## Phf11a PHD finger protein 11A, Mus musculus

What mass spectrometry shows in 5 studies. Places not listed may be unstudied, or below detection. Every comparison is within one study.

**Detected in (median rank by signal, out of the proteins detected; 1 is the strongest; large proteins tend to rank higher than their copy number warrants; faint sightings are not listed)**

• spinal cord macrophages; #4900 of 8400 (1 study)

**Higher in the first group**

• bone marrow-derived macrophages differentiated in vitro with M-CSF from C57BL/6J mice | LPS (10 ng/ml, 24 h) vs untreated | 11-fold (n=4)
• 20,000×g organelle pellet of bone marrow-derived macrophages from mice | Spg11 knockout vs wild type, both after LPS priming and intracellular LPS | 2.6-fold (n=4)
• J774.2 mouse macrophage cells | Mycobacterium tuberculosis infection (MOI 5, 24 h) vs uninfected | 6-fold (n=3)
• MutuDC dendritic cell line from mouse | CpG vs mock | quantified only in CpG (n=3)

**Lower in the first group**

• bone marrow-derived macrophages differentiated in vitro with M-CSF from C57BL/6J mice | LPS plus dexamethasone vs LPS alone (24 h) | 2.7-fold (n=4)